**Rhodotorula toruloides Sterol transfer protein (RHTO_05484)**

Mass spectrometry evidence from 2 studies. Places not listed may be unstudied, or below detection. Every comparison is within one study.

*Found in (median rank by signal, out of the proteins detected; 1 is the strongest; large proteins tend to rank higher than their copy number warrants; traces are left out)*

* cultured cells  rank 1400 of 2600 (2 studies, 1200 to 1700)

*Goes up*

* Rhodotorula toruloides cells grown on xylose in batch bioreactors; 120 h stationary phase vs 48 h exponential phase: 2× (n=3)
* Rhodotorula toruloides cells grown on xylose in batch bioreactors; 168 h late stationary phase vs 48 h exponential phase: 1.7× (n=3)